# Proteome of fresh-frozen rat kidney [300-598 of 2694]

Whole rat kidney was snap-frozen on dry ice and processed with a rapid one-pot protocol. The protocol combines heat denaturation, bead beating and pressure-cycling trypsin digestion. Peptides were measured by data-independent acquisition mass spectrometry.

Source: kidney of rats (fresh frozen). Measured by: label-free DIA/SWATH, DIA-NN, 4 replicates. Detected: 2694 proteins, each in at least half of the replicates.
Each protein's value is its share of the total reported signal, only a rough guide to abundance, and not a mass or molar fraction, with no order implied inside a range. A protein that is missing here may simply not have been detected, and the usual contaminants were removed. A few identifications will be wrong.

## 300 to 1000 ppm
Gene	Accession	Name
Aass	A2VCW9	Alpha-aminoadipic semialdehyde synthase, mitochondrial
Abat	P50554	4-aminobutyrate aminotransferase, mitochondrial
Acadvl	P45953	Very long-chain specific acyl-CoA dehydrogenase, mitochondrial
Acot2	O55171	Acyl-coenzyme A thioesterase 2, mitochondrial
Acp1	P41498	Low molecular weight phosphotyrosine protein phosphatase
Acsbg2	A1L1K7	Long-chain-fatty-acid--CoA ligase ACSBG2
Adk	Q64640	Adenosine kinase
Ak3	P29411	GTP:AMP phosphotransferase AK3, mitochondrial
Apoe	P02650	Apolipoprotein E
Atp5mg	Q6PDU7	ATP synthase F(0) complex subunit g, mitochondrial
Atp5mk	Q9JJW3	ATP synthase F(0) complex subunit k, mitochondrial
Bdh2	D4A1J4	Dehydrogenase/reductase SDR family member 6
Bsg	P26453	Basigin
Ces1e	Q63108	Carboxylesterase 1E
Ckb	P07335	Creatine kinase B-type
Clta	P08081	Clathrin light chain A
Cmbl	Q7TP52	Carboxymethylenebutenolidase homolog
Cmpk1	Q4KM73	UMP-CMP kinase
Crym	Q9QYU4	Ketimine reductase mu-crystallin
Cstb	P01041	Cystatin-B
Ctsd	P24268	Cathepsin D
Ctsh	P00786	Pro-cathepsin H
Decr2	Q9Z2M4	Peroxisomal 2,4-dienoyl-CoA reductase [(3E)-enoyl-CoA-producing]
Dstn	Q7M0E3	Destrin
Enpep	P50123	Glutamyl aminopeptidase
Ephx1	P07687	Epoxide hydrolase 1
Esd	B0BNE5	S-formylglutathione hydrolase
Fahd1	Q6AYQ8	Oxaloacetate tautomerase FAHD1, mitochondrial
Fam151a	Q642A7	Protein FAM151A
Fau	P62864	Small ribosomal subunit protein eS30
Glo1	Q6P7Q4	Lactoylglutathione lyase
Gpi	Q6P6V0	Glucose-6-phosphate isomerase
Gsr	P70619	Glutathione reductase
Gsto1	Q9Z339	Glutathione S-transferase omega-1
Haao	P46953	3-hydroxyanthranilate 3,4-dioxygenase
Hagh	O35952	Hydroxyacylglutathione hydrolase, mitochondrial
Hnrnpa3	Q6URK4	Heterogeneous nuclear ribonucleoprotein A3
Hnrnpk	P61980	Heterogeneous nuclear ribonucleoprotein K
Hnrnpu	Q6IMY8	Heterogeneous nuclear ribonucleoprotein U
Immt	Q3KR86	MICOS complex subunit Mic60
Khk	Q02974	Ketohexokinase
Kif5a	Q6QLM7	Kinesin heavy chain isoform 5A
Lgmn	Q9R0J8	Legumain
Lmna	P48679	Prelamin-A/C
Macroh2a1	Q02874	Core histone macro-H2A.1
Mccc1	Q5I0C3	Methylcrotonoyl-CoA carboxylase subunit alpha, mitochondrial
Mccc2	Q5XIT9	Methylcrotonoyl-CoA carboxylase beta chain, mitochondrial
Miox	Q9QXN4	Inositol oxygenase
Mt-atp8	P11608	ATP synthase F(0) complex subunit 8
Mtarc2	O88994	Mitochondrial amidoxime reducing component 2
Myh6/Myh7	P02563	Myosin-6
Ndufa10	Q561S0	NADH dehydrogenase [ubiquinone] 1 alpha subcomplex subunit 10, mitochondrial
Ndufs2	Q641Y2	NADH dehydrogenase [ubiquinone] iron-sulfur protein 2, mitochondrial
Ndufs4	Q5XIF3	NADH dehydrogenase [ubiquinone] iron-sulfur protein 4, mitochondrial
Nit1	Q7TQ94	Deaminated glutathione amidase
P4hb	P04785	Protein disulfide-isomerase
Pbld	Q68G31	Phenazine biosynthesis-like domain-containing protein
Pcca	P14882	Propionyl-CoA carboxylase alpha chain, mitochondrial
Phgdh	O08651	D-3-phosphoglycerate dehydrogenase
Ppib	P24368	Peptidyl-prolyl cis-trans isomerase B
Ptges3	P83868	Prostaglandin E synthase 3
Ptms	P04550	Parathymosin
Rab15	P35289	Ras-related protein Rab-15
Rab7a	P09527	Ras-related protein Rab-7a
Rack1	P63245	Small ribosomal subunit protein RACK1
Ran	P62828	GTP-binding nuclear protein Ran
Rlc-a/Myl12b	P13832	Myosin regulatory light chain RLC-A
Rpl13	P41123	Large ribosomal subunit protein eL13
Rpl18	P12001	Large ribosomal subunit protein eL18
Rpl7a	P62425	Large ribosomal subunit protein eL8
Rps13	P62278	Small ribosomal subunit protein uS15
Rps15a	P62246	Small ribosomal subunit protein uS8
Rps18	P62271	Small ribosomal subunit protein uS13
Rps25	P62853	Small ribosomal subunit protein eS25
Rps26	P62856	Small ribosomal subunit protein eS26
Rps28	P62859	Small ribosomal subunit protein eS28
Rps3	P62909	Small ribosomal subunit protein uS3
Rps3a	P49242	Small ribosomal subunit protein eS1
Rps9	P29314	Small ribosomal subunit protein uS4
S100a6	P05964	Protein S100-A6
Scp2	P11915	Sterol carrier protein 2
Scpep1	Q920A6	Retinoid-inducible serine carboxypeptidase
Slc3a1	Q64319	Amino acid transporter heavy chain SLC3A1
Taldo1	Q9EQS0	Transaldolase
Tpm4	P09495	Tropomyosin alpha-4 chain
Ube2n	Q9EQX9	Ubiquitin-conjugating enzyme E2 N
Wdr1	Q5RKI0	WD repeat-containing protein 1

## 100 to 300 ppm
Gene	Accession	Description
A1m	Q63041	Alpha-1-macroglobulin
Abcb9	Q9QYJ4	ABC-type oligopeptide transporter ABCB9
Acaa1a	P21775	3-ketoacyl-CoA thiolase A, peroxisomal
Acads	P15651	Short-chain specific acyl-CoA dehydrogenase, mitochondrial
Acmsd	Q8R5M5	2-amino-3-carboxymuconate-6-semialdehyde decarboxylase
Acox1	P07872	Peroxisomal acyl-coenzyme A oxidase 1
Acsl1	P18163	Long-chain-fatty-acid--CoA ligase 1
Actr2	Q5M7U6	Actin-related protein 2
Actr3	Q4V7C7	Actin-related protein 3
Adh1	P06757	Alcohol dehydrogenase 1
Adhfe1	Q4QQW3	Hydroxyacid-oxoacid transhydrogenase, mitochondrial
Agmat	Q0D2L3	Guanidino acid hydrolase, mitochondrial
Ahsg	P24090	Alpha-2-HS-glycoprotein
Akr1c18	P51652	Aldo-keto reductase family 1 member C18
Akr1d1	P31210	Aldo-keto reductase family 1 member D1
Alad	P06214	Delta-aminolevulinic acid dehydratase
Ambp	Q64240	Protein AMBP
Ank3	O70511	Ankyrin-3
Anp32a	P49911	Acidic leucine-rich nuclear phosphoprotein 32 family member A
Anxa1	P07150	Annexin A1
Anxa4	P55260	Annexin A4
Anxa6	P48037	Annexin A6
Ap1b1/Ap2b1	P52303	AP-1 complex subunit beta-1
Ap2a2	P18484	AP-2 complex subunit alpha-2
Ap2m1	P84092	AP-2 complex subunit mu
Ap2s1	P62744	AP-2 complex subunit sigma
Apmap	Q7TP48	Adipocyte plasma membrane-associated protein
Apoa1	P04639	Apolipoprotein A-I
Apoa4	P02651	Apolipoprotein A-IV
Arpc2	P85970	Actin-related protein 2/3 complex subunit 2
Asl	P20673	Argininosuccinate lyase
Aspa	Q9R1T5	Aspartoacylase
Atox1	Q9WUC4	Copper transport protein ATOX1
Atp6v1c1	Q5FVI6	V-type proton ATPase subunit C 1
Atp6v1f	P50408	V-type proton ATPase subunit F
Auh	F1LU71	Methylglutaconyl-CoA hydratase, mitochondrial
B0BNC9	B0BNC9	Quinone oxidoreductase-like protein 2
B2m	P07151	Beta-2-microglobulin
Bcat2	O35854	Branched-chain-amino-acid aminotransferase, mitochondrial
Bckdha	P11960	2-oxoisovalerate dehydrogenase subunit alpha, mitochondrial
Bdh1	P29147	D-beta-hydroxybutyrate dehydrogenase, mitochondrial
Blvra	P46844	Biliverdin reductase A
C3	P01026	Complement C3
Ca1	B0BNN3	Carbonic anhydrase 1
Canx	P35565	Calnexin
Carhsp1	Q9WU49	Calcium-regulated heat stable protein 1
Cbs	P32232	Cystathionine beta-synthase
Cct3	Q6P502	T-complex protein 1 subunit gamma
Cct4	Q7TPB1	T-complex protein 1 subunit delta
Cct5	Q68FQ0	T-complex protein 1 subunit epsilon
Cdc42	Q8CFN2	Cell division control protein 42 homolog
Cltrn	Q9ESG3	Collectrin
Ctsc	P80067	Dipeptidyl peptidase 1
Ctsl	P07154	Procathepsin L
Cyp2c23	P24470	Cytochrome P450 2C23
Ddc	P14173	Aromatic-L-amino-acid decarboxylase
Ddx39a/Ddx39b	Q5U216	ATP-dependent RNA helicase DDX39A
Dhrs4	Q8VID1	Dehydrogenase/reductase SDR family member 4
Dhtkd1	Q4KLP0	2-oxoadipate dehydrogenase complex component E1
Dmgdh	Q63342	Dimethylglycine dehydrogenase, mitochondrial
Dpp7	Q9EPB1	Dipeptidyl peptidase 2
Ech1	Q62651	Delta(3,5)-Delta(2,4)-dienoyl-CoA isomerase, mitochondrial
Eci2	Q5XIC0	Enoyl-CoA delta isomerase 2
Eef1d	Q68FR9	Elongation factor 1-delta
Eno2	P07323	Gamma-enolase
Ephx2	P80299	Bifunctional epoxide hydrolase 2
Erp29	P52555	Endoplasmic reticulum resident protein 29
Etfdh	Q6UPE1	Electron transfer flavoprotein-ubiquinone oxidoreductase, mitochondrial
Fetub	Q9QX79	Fetuin-B
Fga	P06399	Fibrinogen alpha chain
Fgg	P02680	Fibrinogen gamma chain
Fmo1	P36365	Flavin-containing monooxygenase 1
Fmo3	Q9EQ76	Flavin-containing monooxygenase 3
Fth1	P19132	Ferritin heavy chain
Gc	P04276	Vitamin D-binding protein
Gk	Q63060	Glycerol kinase
Gls	P13264	Glutaminase kidney isoform, mitochondrial
Gnb2	P54313	Guanine nucleotide-binding protein G(I)/G(S)/G(T) subunit beta-2
Gsn	Q68FP1	Gelsolin
Gstt1	Q01579	Glutathione S-transferase theta-1
Gstz1	P57113	Maleylacetoacetate isomerase
H2az1	P0C0S7	Histone H2A.Z
Hk1	P05708	Hexokinase-1
Hmgcl	P97519	Hydroxymethylglutaryl-CoA lyase, mitochondrial
Hnrnpd	Q9JJ54	Heterogeneous nuclear ribonucleoprotein D0
Hnrnph2	Q6AY09	Heterogeneous nuclear ribonucleoprotein H2
Hp	P06866	Haptoglobin
Hpx	P20059	Hemopexin
Hsd11b1	P16232	11-beta-hydroxysteroid dehydrogenase 1
Hspa1l	P55063	Heat shock 70 kDa protein 1-like
Hspa4	O88600	Heat shock 70 kDa protein 4
Idh3B	Q68FX0	Isocitrate dehydrogenase [NAD] subunit beta, mitochondrial
Idh3g	P41565	Isocitrate dehydrogenase [NAD] subunit gamma 1, mitochondrial
Igg-2a	P20760	Ig gamma-2A chain C region
Igh-1a	P20761	Ig gamma-2B chain C region
Kmo	O88867	Kynurenine 3-monooxygenase
Kyat1	Q08415	Kynurenine--oxoglutarate transaminase 1
Lamb2	P15800	Laminin subunit beta-2
Lamp1	P14562	Lysosome-associated membrane glycoprotein 1
Lasp1	Q99MZ8	LIM and SH3 domain protein 1
Letm1	Q5XIN6	Mitochondrial proton/calcium exchanger protein
Lgals1	P11762	Galectin-1
Lonp1	Q924S5	Lon protease homolog, mitochondrial
Lrpap1	Q99068	Alpha-2-macroglobulin receptor-associated protein
Lrpprc	Q5SGE0	Leucine-rich PPR motif-containing protein, mitochondrial
Lypla1	P70470	Acyl-protein thioesterase 1
Mep1a	Q64230	Meprin A subunit alpha
Mep1b	P28826	Meprin A subunit beta
Mgll	Q8R431	Monoglyceride lipase
Mgst1	P08011	Microsomal glutathione S-transferase 1
Mme	P07861	Neprilysin
Mpc1	P63031	Mitochondrial pyruvate carrier 1
Msra	Q923M1	Mitochondrial peptide methionine sulfoxide reductase
Naprt	Q6XQN1	Nicotinate phosphoribosyltransferase
Nat8	Q9QXT3	N-acetyltransferase 8
Ncl	P13383	Nucleolin
Ndufa5	Q63362	NADH dehydrogenase [ubiquinone] 1 alpha subcomplex subunit 5
Ndufa9	Q5BK63	NADH dehydrogenase [ubiquinone] 1 alpha subcomplex subunit 9, mitochondrial
Ndufb1	P0DN35	NADH dehydrogenase [ubiquinone] 1 beta subcomplex subunit 1
Ndufs6	P52504	NADH dehydrogenase [ubiquinone] iron-sulfur protein 6, mitochondrial
Ndufv3	Q6PCU8	NADH dehydrogenase [ubiquinone] flavoprotein 3, mitochondrial
Nid2	B5DFC9	Nidogen-2
Nono	Q5FVM4	Non-POU domain-containing octamer-binding protein
Npm1	P13084	Nucleophosmin
P01835	P01835	Ig kappa chain C region, B allele
Pafah1b2	O35264	Platelet-activating factor acetylhydrolase IB subunit alpha2
Pccb	P07633	Propionyl-CoA carboxylase beta chain, mitochondrial
Pdia6	Q63081	Protein disulfide-isomerase A6
Pdxk	O35331	Pyridoxal kinase
Pgd	P85968	6-phosphogluconate dehydrogenase, decarboxylating
Pgm1	P38652	Phosphoglucomutase-1
Pnp	P85973	Purine nucleoside phosphorylase
Prps2/Prps1	P09330	Ribose-phosphate pyrophosphokinase 2
Psma1	P18420	Proteasome subunit alpha type-1
Psma4	P21670	Proteasome subunit alpha type-4
Psme1	Q63797	Proteasome activator complex subunit 1
Ptbp2	Q66H20	Polypyrimidine tract-binding protein 2
Qprt	Q5I0M2	Nicotinate-nucleotide pyrophosphorylase [carboxylating]
Rab1A	Q6NYB7	Ras-related protein Rab-1A
Rab5a	M0RC99	Ras-related protein Rab-5A
Retsat	Q8VHE9	All-trans-retinol 13,14-reductase
Rpl10	Q6PDV7	Large ribosomal subunit protein uL16
Rpl10a	P62907	Large ribosomal subunit protein uL1
Rpl11	P62914	Large ribosomal subunit protein uL5
Rpl12	P23358	Large ribosomal subunit protein uL11
Rpl14	Q63507	Large ribosomal subunit protein eL14
Rpl15	P61314	Large ribosomal subunit protein eL15
Rpl17	P24049	Large ribosomal subunit protein uL22
Rpl19	P84100	Large ribosomal subunit protein eL19
Rpl22	P47198	Large ribosomal subunit protein eL22
Rpl23	P62832	Large ribosomal subunit protein uL14
Rpl23a	P62752	Large ribosomal subunit protein uL23
Rpl24	P83732	Large ribosomal subunit protein eL24
Rpl26	P12749	Large ribosomal subunit protein uL24
Rpl27	P61354	Large ribosomal subunit protein eL27
Rpl27a	P18445	Large ribosomal subunit protein uL15
Rpl30	P62890	Large ribosomal subunit protein eL30
Rpl31	P62902	Large ribosomal subunit protein eL31
Rpl35	P17078	Large ribosomal subunit protein uL29
Rpl35a	P04646	Large ribosomal subunit protein eL33
Rpl36	P39032	Large ribosomal subunit protein eL36
Rpl38	P63174	Large ribosomal subunit protein eL38
Rpl4	P50878	Large ribosomal subunit protein uL4
Rpl5	P09895	Large ribosomal subunit protein uL18
Rpl7	P05426	Large ribosomal subunit protein uL30
Rpl8	P62919	Large ribosomal subunit protein uL2
Rpl9	P17077	Large ribosomal subunit protein uL6
Rplp0	P19945	Large ribosomal subunit protein uL10
Rplp1	P19944	Large ribosomal subunit protein P1
Rps11	P62282	Small ribosomal subunit protein uS17
Rps12	P63324	Small ribosomal subunit protein eS12
Rps14	P13471	Small ribosomal subunit protein uS11
Rps16	P62250	Small ribosomal subunit protein uS9
Rps17	P04644	Small ribosomal subunit protein eS17
Rps19	P17074	Small ribosomal subunit protein eS19
Rps2	P27952	Small ribosomal subunit protein uS5
Rps20	P60868	Small ribosomal subunit protein uS10
Rps21	P05765	Small ribosomal subunit protein eS21
Rps4x	P62703	Small ribosomal subunit protein eS4
Rps5	P24050	Small ribosomal subunit protein uS7
Rps6	P62755	Small ribosomal subunit protein eS6
Rps7	P62083	Small ribosomal subunit protein eS7
Rps8	P62243	Small ribosomal subunit protein eS8
Rpsa	P38983	Small ribosomal subunit protein uS2
Samm50	Q6AXV4	Sorting and assembly machinery component 50 homolog
Sccpdh	Q6AY30	Saccharopine dehydrogenase-like oxidoreductase
Serpina3k	P05545	Serine protease inhibitor A3K
Serpina3l	P05544	Serine protease inhibitor A3L
Slc3a2	Q794F9	Amino acid transporter heavy chain SLC3A2
Slc6a19	Q2A865	Sodium-dependent neutral amino acid transporter B(0)AT1
Snx3	Q5U211	Sorting nexin-3
Spata20	Q6T393	Spermatogenesis-associated protein 20
Srsf2	Q6PDU1	Serine/arginine-rich splicing factor 2
St13	P50503	Hsc70-interacting protein
Stip1	O35814	Stress-induced-phosphoprotein 1
Sult1c2	Q9WUW8	Sulfotransferase 1C2
Timm13	P62076	Mitochondrial import inner membrane translocase subunit Tim13
Tmlhe	Q91ZW6	Trimethyllysine dioxygenase, mitochondrial
Tuba3a	Q68FR8	Tubulin alpha-3 chain
Txndc12	Q498E0	Thioredoxin domain-containing protein 12
Txnrd1	O89049	Thioredoxin reductase 1, cytoplasmic
Uba1	Q5U300	Ubiquitin-like modifier-activating enzyme 1
Ube2v2	Q7M767	Ubiquitin-conjugating enzyme E2 variant 2
Ugdh	O70199	UDP-glucose 6-dehydrogenase
Ugt1a1	Q64550	UDP-glucuronosyltransferase 1A1
Vat1	Q3MIE4	Synaptic vesicle membrane protein VAT-1 homolog
Vcl	P85972	Vinculin
Vdac3	Q9R1Z0	Non-selective voltage-gated ion channel VDAC3
Xpnpep1	O54975	Xaa-Pro aminopeptidase 1
Xpnpep2	Q99MA2	Xaa-Pro aminopeptidase 2
Xylb	Q3MIF4	Xylulose kinase
Ywhag	P61983	14-3-3 protein gamma